**Blood plasma proteome of TCRα-deficient mice with systemic Candida albicans infection**

Mice lacking the T-cell receptor alpha chain, and thus αβ T cells, were infected systemically with Candida albicans to model sepsis. Heparinised plasma was collected afterwards. The study proposes that T-cell-derived histones drive G-CSF release and loss of mature neutrophils during sepsis.

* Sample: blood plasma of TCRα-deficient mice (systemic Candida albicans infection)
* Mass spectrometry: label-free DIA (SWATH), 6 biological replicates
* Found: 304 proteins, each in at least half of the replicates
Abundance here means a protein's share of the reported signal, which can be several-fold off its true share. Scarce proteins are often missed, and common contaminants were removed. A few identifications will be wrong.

Rank	Gene name	Accession	Description	Amount (%)	Found in
1	Alb	P07724	Albumin	21	6/6
2	Hpx	Q91X72	Hemopexin	8.3	6/6
3	Tf	Q921I1	Serotransferrin	5.9	6/6
4	Hp	Q61646	Haptoglobin	5.3	6/6
5	Apoa1	Q00623	Apolipoprotein A-I	5	6/6
6	Fgb	Q8K0E8	Fibrinogen beta chain	4.7	6/6
7	Fgg	Q8VCM7	Fibrinogen gamma chain	4.4	6/6
8	Fga	E9PV24	Fibrinogen alpha chain	4.4	6/6
9	Hbb-b2	P02089	Hemoglobin subunit beta-2	3.8	6/6
10	Pzp	Q61838	Pregnancy zone protein	2.5	6/6
11	Hbb-bs	A8DUK4	GLOBIN domain-containing protein	2	6/6
12	C3	P01027	Complement C3	2	6/6
13	Orm2	P07361	Alpha-1-acid glycoprotein 2	1.5	6/6
14	Hba	P01942	Hemoglobin subunit alpha	1.4	6/6
15	Itih4	A6X935	Inter alpha-trypsin inhibitor, heavy chain 4	1.3	6/6
16	Apoa2	P09813	Apolipoprotein A-II	1.3	6/6
17	Saa2	P05367	Serum amyloid A-2 protein	1.3	6/6
18	Kng1	O08677	Kininogen-1	1.3	6/6
19	Serpina1b	P22599	Alpha-1-antitrypsin 1-2	0.99	6/6
20	Orm1	Q60590	Alpha-1-acid glycoprotein 1	0.93	6/6
21	Serpina3k	P07759	Serine protease inhibitor A3K	0.92	6/6
22	Lrg1	Q91XL1	LRRCT domain-containing protein	0.81	6/6
23	Serpina1d	Q00897	Alpha-1-antitrypsin 1-4	0.77	6/6
24	Cp	Q61147	Ceruloplasmin	0.74	6/6
25	Gc	P21614	Vitamin D-binding protein	0.7	6/6
26	Apcs	P12246	Serum amyloid P-component	0.66	6/6
27	Ahsg	P29699	Alpha-2-HS-glycoprotein	0.6	6/6
28	Ces1c	P23953	Carboxylesterase 1C	0.59	6/6
29	Apoa4	P06728	Apolipoprotein A-IV	0.52	6/6
30	Mug1	P28665	Murinoglobulin-1	0.52	6/6
31	Ambp	Q07456	Protein AMBP	0.52	6/6
32	Serpina3m	Q03734	Serine protease inhibitor A3M	0.44	6/6
33	Plg	P20918	Plasminogen	0.43	6/6
34	Serpina1c	Q00896	Alpha-1-antitrypsin 1-3	0.42	6/6
35	Cfh	P06909	Complement factor H	0.41	6/6
36	Apoe	P08226	Apolipoprotein E	0.4	6/6
37	Crp	P14847	C-reactive protein	0.4	6/6
38	Serpinc1	P32261	Antithrombin-III	0.38	6/6
39	Ighg2b	P01867	Immunoglobulin heavy constant gamma 2B	0.37	6/6
40	Ighm	P01872	Immunoglobulin heavy constant mu	0.37	6/6
41	Ces1b	D3Z5G7	Carboxylic ester hydrolase	0.36	6/6
42	Vtn	P29788	Vitronectin	0.34	6/6
43	Apoc1	P34928	Apolipoprotein C-I	0.32	6/6
44	Hrg	Q9ESB3	Histidine-rich glycoprotein	0.29	6/6
45	Clu	Q06890	Clusterin	0.27	6/6
46	P01864	P01864	Ig gamma-2A chain C region secreted form	0.27	6/6
47	Serpina1a/Serpina1b/Serpina1c/…	P07758	Alpha-1-antitrypsin 1-1	0.25	6/6
48	Apoh	Q01339	Beta-2-glycoprotein 1	0.25	6/6
49	Itih3	Q61704	Inter-alpha-trypsin inhibitor heavy chain H3	0.22	6/6
50	Serpina3n	Q91WP6	Serine protease inhibitor A3N	0.22	6/6
51	Saa1	P05366	Serum amyloid A-1 protein	0.21	6/6
52	Serpina1e	Q00898	Alpha-1-antitrypsin 1-5	0.21	6/6
53	F2	P19221	Prothrombin	0.21	6/6
54	Serpinf2	Q61247	Alpha-2-antiplasmin	0.18	6/6
55	Gsn	P13020	Gelsolin	0.16	6/6
56	Cpn2	Q9DBB9	Carboxypeptidase N subunit 2	0.15	6/6
57	Fetub	Q9QXC1	Fetuin-B	0.14	6/6
58	C4b	P01029	Complement C4-B	0.14	6/6
59	Fn1	P11276	Fibronectin	0.14	6/6
60	Ighg1	P01869	Ig gamma-1 chain C region, membrane-bound form	0.13	6/6
61	Gpx3	P46412	Glutathione peroxidase 3	0.13	6/6
62	Cfb	P04186	Complement factor B	0.12	6/6
63	Apoc3	P33622	Apolipoprotein C-III	0.12	6/6
64	Apob	E9Q414	Apolipoprotein B-100	0.12	6/6
65	Pon1	P52430	Serum paraoxonase/arylesterase 1	0.12	6/6
66	Igkc	P01837	Immunoglobulin kappa constant	0.12	6/6
67	Ca3	P16015	Carbonic anhydrase 3	0.1	4/6
68	B2m	P01887	Beta-2-microglobulin	0.1	6/6
69	Itih2	Q61703	Inter-alpha-trypsin inhibitor heavy chain H2	0.1	6/6
70	P03987	P03987	Ig gamma-3 chain C region	0.099	6/6
71	Saa4	P31532	Serum amyloid A-4 protein	0.098	6/6
72	Kng2	Q6S9I3	HMW kininogen-II	0.085	6/6
73	Cfi	Q61129	Complement factor I	0.085	6/6
74	Afm	O89020	Afamin	0.082	6/6
75	Igkv6-17	P01633	Immunoglobulin kappa chain variable 6-17	0.08	6/6
76	Serpina10	Q8R121	Protein Z-dependent protease inhibitor	0.078	6/6
77	C4bpa	P08607	C4b-binding protein	0.075	6/6
78	Mbl1	P39039	Mannose-binding protein A	0.071	6/6
79	Itih1	Q61702	Inter-alpha-trypsin inhibitor heavy chain H1	0.071	6/6
80	Apoc2	Q05020	Apolipoprotein C-II	0.07	6/6
81	Serping1	P97290	Plasma protease C1 inhibitor	0.068	6/6
82	C5	P06684	Complement C5	0.066	6/6
83	Ighg2c	F6TQW2	Immunoglobulin heavy constant gamma 2C	0.066	6/6
84	Egfr	Q01279	Epidermal growth factor receptor	0.064	6/6
85	Inhca	Q9DBD0	Inhibitor of carbonic anhydrase	0.058	6/6
86	F10	O88947	Coagulation factor X	0.058	6/6
87	P01644	P01644	Ig kappa chain V-V region HP R16.7	0.058	6/6
88	C1qb	P14106	Complement C1q subcomponent subunit B	0.057	6/6
89	Cfd	P03953	Complement factor D	0.056	6/6
90	Cpb2	Q9JHH6	Carboxypeptidase B2	0.056	6/6
91	A1bg	Q19LI2	Alpha-1B-glycoprotein	0.056	6/6
92	Gpld1	O70362	Phosphatidylinositol-glycan-specific phospholipase D	0.054	6/6
93	Qsox1	Q8BND5	Sulfhydryl oxidase 1	0.053	6/6
94	Agt	P11859	Angiotensinogen	0.05	6/6
95	Cpn1	Q9JJN5	Carboxypeptidase N catalytic chain	0.05	6/6
96	Cd5l	Q9QWK4	CD5 antigen-like	0.05	6/6
97	Igha	A0A0A6YXW6	Immunoglobulin heavy constant alpha	0.05	6/6
98	Apoc4	Q61268	Apolipoprotein C-IV	0.05	6/6
99	Selenop	P70274	Selenoprotein P	0.049	6/6
100	H2-Q10	P01898	H-2 class I histocompatibility antigen, Q10 alpha chain	0.049	6/6
101	C1qa	P98086	Complement C1q subcomponent subunit A	0.047	6/6
102	Ighv5-17	A0A075B5R1	Ig-like domain-containing protein	0.046	6/6
103	Serpina6	Q06770	Corticosteroid-binding globulin	0.045	6/6
104	Lcat	P16301	Phosphatidylcholine-sterol acyltransferase	0.045	6/6
105	C8a	Q8K182	Complement component C8 alpha chain	0.043	6/6
106	P01631	P01631	Ig kappa chain V-II region 26-10	0.042	6/6
107	Igkv1-135	A0A0B4J1H7	Ig-like domain-containing protein	0.042	6/6
108	Ighv6-3	A0A075B5T2	Ig-like domain-containing protein	0.041	6/6
109	Serpind1	P49182	Heparin cofactor 2	0.039	6/6
110	Mup17/Mup2	B5X0G2	Major urinary protein 17	0.039	6/6
111	Igkv4-57	A0A0A6YYE7	Ig-like domain-containing protein	0.038	5/6
112	C1qc	Q02105	Complement C1q subcomponent subunit C	0.038	6/6
113	Actb/Actg1	P60710	Actin, cytoplasmic 1	0.036	6/6
114	C9	P06683	Complement component C9	0.034	6/6
115	Adipoq	Q60994	Adiponectin	0.034	6/6
116	Proz	Q9CQW3	Vitamin K-dependent protein Z	0.033	6/6
117	Jchain	P01592	Immunoglobulin J chain	0.033	6/6
118	P01638	P01638	Ig kappa chain V-V region L6	0.032	6/6
119	Apod	P51910	Apolipoprotein D	0.032	6/6
120	Apom	Q9Z1R3	Apolipoprotein M	0.032	6/6
121	Gm7298	A0A0N4SVU1	Predicted gene 7298	0.032	6/6
122	Azgp1	Q64726	Zinc-alpha-2-glycoprotein	0.032	6/6
123	Klkb1	P26262	Plasma kallikrein	0.029	6/6
124	Lum	P51885	Lumican	0.028	6/6
125	C8b	Q8BH35	Complement component C8 beta chain	0.028	6/6
126	Apon	G3X9D6	Apolipoprotein N	0.028	6/6
127	Igkv9-124	A0A075B5K2	Ig-like domain-containing protein	0.028	5/6
128	Pglyrp2	Q8VCS0	N-acetylmuramoyl-L-alanine amidase	0.028	6/6
129	Cfp	P11680	Properdin	0.027	6/6
130	Ca2	P00920	Carbonic anhydrase 2	0.026	6/6
131	F13b	Q07968	Coagulation factor XIII B chain	0.026	6/6
132	A2m	Q6GQT1	Alpha-2-macroglobulin-P	0.026	6/6
133	P01843	P01843	Ig lambda-1 chain C region	0.025	6/6
134	C8g	Q8VCG4	Complement component C8 gamma chain	0.025	6/6
135	P01796	P01796	Ig heavy chain V-III region A4	0.024	6/6
136	Prg4	Q9JM99	Proteoglycan 4	0.024	6/6
137	P06330	P06330	Ig heavy chain V region AC38 205.12	0.023	6/6
138	F12	Q80YC5	Coagulation factor XII	0.022	6/6
139	Mbl2	P41317	Mannose-binding protein C	0.021	6/6
140	Igkv13-84	A0A140T8N3	Ig-like domain-containing protein	0.021	6/6
141	F13a1	Q8BH61	Coagulation factor XIII A chain	0.021	6/6
142	Igkv6-15	A0A140T8M5	Ig-like domain-containing protein	0.021	6/6
143	Hgfac	Q9R098	Hepatocyte growth factor activator serine protease	0.02	6/6
144	Igkv8-28	A0A075B5N3	Ig-like domain-containing protein	0.02	5/6
145	Il1rap	Q61730	Interleukin-1 receptor accessory protein	0.02	6/6
146	C1s1	Q8CG14	Complement C1s-1 subcomponent	0.02	6/6
147	C1s2/C1s1	Q8CFG8	Complement C1s-1 subcomponent	0.019	6/6
148	C2	P21180	Complement C2	0.018	6/6
149	Ighv7-1	A0A075B5S2	Ig-like domain-containing protein	0.018	6/6
150	Pkm	P52480	Pyruvate kinase PKM	0.017	6/6
151	Lcn2	P11672	Neutrophil gelatinase-associated lipocalin	0.016	6/6
152	Ppbp	Q9EQI5	SCY domain-containing protein	0.016	6/6
153	Ighv4-1	A0A075B5R5	Ig-like domain-containing protein	0.016	6/6
154	P01807	P01807	Ig heavy chain V region X44	0.016	6/6
155	P01878	P01878	Ig alpha chain C region	0.015	5/6
156	Igkv8-24	A0A140T8P5	Ig-like domain-containing protein	0.015	6/6
157	Pltp	P55065	Phospholipid transfer protein	0.015	6/6
158	Lifr	P42703	Leukemia inhibitory factor receptor	0.015	6/6
159	C1ra	Q8CG16	Complement C1r-A subcomponent	0.015	6/6
160	Iglc2	P01844	Ig lambda-2 chain C region	0.015	6/6
161	Ctsb	P10605	Cathepsin B	0.015	6/6
162	Prdx2	Q61171	Peroxiredoxin-2	0.015	6/6
163	Acta2	P62737	Actin, aortic smooth muscle	0.014	6/6
164	Igkv12-46	A0A140T8P6	Ig-like domain-containing protein	0.014	6/6
165	P01750	P01750	Ig heavy chain V region 102	0.014	6/6
166	Igkv5-39	A0A075B5M7	Ig-like domain-containing protein	0.014	6/6
167	Proc	P33587	Vitamin K-dependent protein C	0.014	6/6
168	Igkv12-41	P01635	Immunoglobulin kappa chain variable 12-41	0.013	6/6
169	Ecm1	Q61508	Extracellular matrix protein 1	0.012	6/6
170	C6	E9Q6D8	Complement component C6	0.012	6/6
171	Serpinf1	P97298	Pigment epithelium-derived factor	0.012	6/6
172	Aldoa	P05064	Fructose-bisphosphate aldolase A	0.012	6/6
173	Gm43218	A0A0G2JGT0	Ig-like domain-containing protein	0.011	5/6
174	Hspa8	P63017	Heat shock cognate 71 kDa protein	0.011	6/6
175	Igf1	P05017	Insulin-like growth factor 1	0.011	6/6
176	Gm4788	E9Q8B5	Predicted gene 4788	0.011	6/6
177	Masp2	Q91WP0	Mannan-binding lectin serine protease 2	0.011	6/6
178	P01630	P01630	Ig kappa chain V-II region 7S34.1	0.011	6/6
179	Lbp	Q61805	Lipopolysaccharide-binding protein	0.011	6/6
180	Masp1	P98064	Mannan-binding lectin serine protease 1	0.01	6/6
181	Igfals	P70389	Insulin-like growth factor-binding protein complex acid labile subunit	0.01	6/6
182	Ighv6-6	A0A075B5T3	Ig-like domain-containing protein	0.01	6/6
183	Igkv6-32	A0A140T8N9	Ig-like domain-containing protein	0.0098	5/6
184	Fbln1	Q08879	Fibulin-1	0.0097	6/6
185	Ighv1-15	A0A0A6YXA5	Immunoglobulin heavy variable 1-15	0.0096	5/6
186	Fgl1	Q71KU9	Fibrinogen-like protein 1	0.0094	6/6
187	P01636	P01636	Ig kappa chain V-V region MOPC 149	0.0092	6/6
188	Igkv5-48	P01642	Immunoglobulin kappa variable 5-48	0.0089	4/6
189	Rbp4	Q00724	Retinol-binding protein 4	0.0089	6/6
190	Ighv14-2	A0A075B5R7	Ig-like domain-containing protein	0.0087	6/6
191	Igkv6-13	A0A075B5N7	Ig-like domain-containing protein	0.0086	6/6
192	F9	P16294	Coagulation factor IX	0.0086	6/6
193	Spp2	Q8K1I3	Secreted phosphoprotein 24	0.0085	5/6
194	Pros1	Q08761	Vitamin K-dependent protein S	0.0084	6/6
195	Mgam	A0A571BF69	Maltase-glucoamylase	0.0082	6/6
196	Pf4	Q9Z126	Platelet factor 4	0.008	6/6
197	Scgb1a1	Q06318	Uteroglobin	0.008	6/6
198	AI182371	A2AS37	Anaphylatoxin-like domain-containing protein	0.0078	6/6
199	F7	P70375	Coagulation factor VII	0.0078	6/6
200	Ttr	P07309	Transthyretin	0.0075	6/6
201	Ighv1-81	A0A075B5Y4	Ig-like domain-containing protein	0.0075	4/6
202	Csf1r	P09581	Macrophage colony-stimulating factor 1 receptor	0.0074	6/6
203	Psap	Q61207	Prosaposin	0.0073	6/6
204	Fcn1	O70165	Ficolin-1	0.0071	6/6
205	H2-Q4	Q8HWB2	Ig-like domain-containing protein	0.0066	6/6
206	Mst1	P26928	Hepatocyte growth factor-like protein	0.0065	6/6
207	Ighv1-62-2	A0A075B680	Ig-like domain-containing protein	0.0065	5/6
208	Efemp1	Q8BPB5	EGF-containing fibulin-like extracellular matrix protein 1	0.0064	6/6
209	Tcn2	O88968	Transcobalamin-2	0.0061	6/6
210	Igkv8-30	A0A140T8M3	Ig-like domain-containing protein	0.006	6/6
211	Igkv9-120	P01639	Immunoglobulin kappa chain variable 9-120	0.006	6/6
212	C7	D3YXF5	Complement component C7	0.006	6/6
213	Ighv3-1	A0A075B5S6	Ig-like domain-containing protein	0.0059	6/6
214	Igkv16-104	A0A0B4J1I1	Ig-like domain-containing protein	0.0059	4/6
215	P01787	P01787	Ig heavy chain V regions TEPC 15/S107/HPCM1/HPCM2/HPCM3	0.0058	6/6
216	Gp1ba	O35930	Platelet glycoprotein Ib alpha chain	0.0057	5/6
217	Ltf	P08071	Lactotransferrin	0.0057	6/6
218	Btd	Q8CIF4	Biotinidase	0.0057	6/6
219	Ca1	P13634	Carbonic anhydrase 1	0.0055	4/6
220	Pi16	Q9ET66	Peptidase inhibitor 16	0.0054	6/6
221	Ighv5-16	A0A075B5R0	Ig-like domain-containing protein	0.0053	6/6
222	Gapdh	P16858	Glyceraldehyde-3-phosphate dehydrogenase	0.0053	5/6
223	F5	O88783	Coagulation factor V	0.0053	6/6
224	Eef1a1	P10126	Elongation factor 1-alpha 1	0.0051	5/6
225	Pla2g7	Q60963	Platelet-activating factor acetylhydrolase	0.005	4/6
226	Fabp4	P04117	Fatty acid-binding protein, adipocyte	0.0049	5/6
227	Grn	P28798	Progranulin	0.0048	6/6
228	Igkv8-27	A0A075B5N4	Ig-like domain-containing protein	0.0048	6/6
229	Cpq	Q9WVJ3	Carboxypeptidase Q	0.0048	6/6
230	Thbs1	P35441	Thrombospondin-1	0.0046	5/6
231	Ighv9-3	A0A0B4J1J5	Ig-like domain-containing protein	0.0045	6/6
232	Ldha	P06151	L-lactate dehydrogenase A chain	0.0044	3/6
233	Habp2	Q8K0D2	Factor VII-activating protease	0.0044	6/6
234	Mup2	P11589	Major urinary protein 2	0.0044	6/6
235	Rnase4	Q9JJH1	Ribonuclease 4	0.0041	6/6
236	Blvrb	Q923D2	Flavin reductase (NADPH)	0.0041	6/6
237	Gpx1	P11352	Glutathione peroxidase 1	0.0039	3/6
238	Cfl1	P18760	Cofilin-1	0.0039	5/6
239	Ppia	P17742	Peptidyl-prolyl cis-trans isomerase A	0.0039	5/6
240	Il18bp	Q9Z0M9	Interleukin-18-binding protein	0.0039	6/6
241	P01675	P01675	Ig kappa chain V-VI region XRPC 44	0.0038	5/6
242	Ighv5-9	A0A075B5Q2	Ig-like domain-containing protein	0.0037	3/6
243	Ighv1-12	A0A075B5U0	Ig-like domain-containing protein	0.0037	6/6
244	Igkv14-126	A0A075B5K0	Ig-like domain-containing protein	0.0035	5/6
245	Myh4	Q5SX39	Myosin-4	0.0034	4/6
246	Pygm	Q9WUB3	Glycogen phosphorylase, muscle form	0.0033	4/6
247	Cst3	P21460	Cystatin-C	0.0033	5/6
248	Mup3	P04939	Major urinary protein 3	0.0032	4/6
249	F11	Q91Y47	Coagulation factor XI	0.003	5/6
250	Mif	P34884	Macrophage migration inhibitory factor	0.0029	4/6
251	Orm3	Q63805	Alpha-1-acid glycoprotein 3	0.0027	5/6
252	Serpina7	P61939	Thyroxine-binding globulin	0.0027	6/6
253	Cfhr1	Q61406	Complement factor H-related 1	0.0027	6/6
254	Ighv2-5	A0A075B5Q3	Ig-like domain-containing protein	0.0026	4/6
255	Nme1/Nme2	P15532	Nucleoside diphosphate kinase A	0.0026	6/6
256	Sod1	P08228	Superoxide dismutase [Cu-Zn]	0.0026	3/6
257	Icam1	P13597	Intercellular adhesion molecule 1	0.0026	6/6
258	Sod3	O09164	Extracellular superoxide dismutase [Cu-Zn]	0.0026	6/6
259	Clec3b	P43025	Tetranectin	0.0026	6/6
260	Vwf	Q8CIZ8	von Willebrand factor	0.0025	5/6
261	Igkv4-63	A0A075B5M1	Ig-like domain-containing protein	0.0025	3/6
262	Tpi1	P17751	Triosephosphate isomerase	0.0025	4/6
263	Ighv11-1	A0A075B5R6	Ig-like domain-containing protein	0.0024	6/6
264	Mdh1	P14152	Malate dehydrogenase, cytoplasmic	0.0024	4/6
265	Man1a1	P45700	Mannosyl-oligosaccharide 1,2-alpha-mannosidase IA	0.0023	4/6
266	Hspa5	P20029	Endoplasmic reticulum chaperone BiP	0.0023	4/6
267	Eno1	P17182	Alpha-enolase	0.0022	4/6
268	Igkv4-53	A0A075B677	Ig-like domain-containing protein	0.0022	3/6
269	Tuba4a	P68368	Tubulin alpha-4A chain	0.0022	4/6
270	Gstm1	P10649	Glutathione S-transferase Mu 1	0.0021	4/6
271	Ces2e	Q8BK48	Pyrethroid hydrolase Ces2e	0.0021	5/6
272	Lcp1	Q61233	Plastin-2	0.0021	5/6
273	Ighv10-3	A0A075B5T6	Ig-like domain-containing protein	0.0019	5/6
274	Slc4a1	P04919	Band 3 anion transport protein	0.0019	5/6
275	Tuba1b/Tuba1a	P05213	Tubulin alpha-1B chain	0.0019	3/6
276	Tubb1	A2AQ07	Tubulin beta-1 chain	0.0018	4/6
277	Pfn1	P62962	Profilin-1	0.0018	4/6
278	Vcl	Q64727	Vinculin	0.0018	3/6
279	Prdx1	P35700	Peroxiredoxin-1	0.0018	4/6
280	Ighv1-11	A0A0A6YWI9	Ig-like domain-containing protein	0.0017	5/6
281	Txn	P10639	Thioredoxin	0.0017	3/6
282	Retnlg	Q8K426	Resistin-like gamma	0.0016	4/6
283	Tubb5/Tubb4a	P99024	Tubulin beta-5 chain	0.0016	3/6
284	Cst6	Q9D1B1	Cystatin domain-containing protein	0.0014	4/6
285	Ighv1-82	A0A0B4J1J7	Ig-like domain-containing protein	0.0013	3/6
286	Prdx6	O08709	Peroxiredoxin-6	0.0013	3/6
287	Igkv8-19	A0A140T8M4	Ig-like domain-containing protein	0.0013	3/6
288	Ighv7-3	A0A075B5R2	Ig-like domain-containing protein	0.0013	3/6
289	Cela1	Q91X79	Chymotrypsin-like elastase family member 1	0.0012	5/6
290	Bche	Q03311	Cholinesterase	0.0012	3/6
291	Fcgbp	E9Q0B5	Fc fragment of IgG-binding protein	0.0011	3/6
292	Postn	Q62009	Periostin	0.0011	3/6
293	Amy1	P00687	Alpha-amylase 1	0.00094	3/6
294	Ccl8	Q9Z121	C-C motif chemokine 8	0.00092	3/6
295	Psma7	Q9Z2U0	Proteasome subunit alpha type-7	0.00085	3/6
296	Tfrc	Q62351	Transferrin receptor protein 1	0.00081	4/6
297	Tagln2	Q9WVA4	Transgelin-2	0.0008	3/6
298	Dbi	P31786	Acyl-CoA-binding protein	0.00077	3/6
299	Aldob	Q91Y97	Fructose-bisphosphate aldolase B	0.00071	3/6
300	Ighv1-5	A0A075B5T5	Ig-like domain-containing protein	0.00063	4/6
301	Pgk1	P09411	Phosphoglycerate kinase 1	0.00062	3/6
302	Hsp90aa1/Hsp90ab1	P07901	Heat shock protein HSP 90-alpha	0.00059	3/6
303	Psma3	O70435	Proteasome subunit alpha type-3	0.00051	3/6
304	Ighv9-4	A0A075B5S9	Ig-like domain-containing protein	0.00036	3/6

Acute-phase proteins are prominent: hemopexin, haptoglobin, the three fibrinogen chains and alpha-1-acid glycoprotein 2 all sit near the top. Serum amyloid A-2 is present at a lower share than transferrin and apolipoprotein A-I.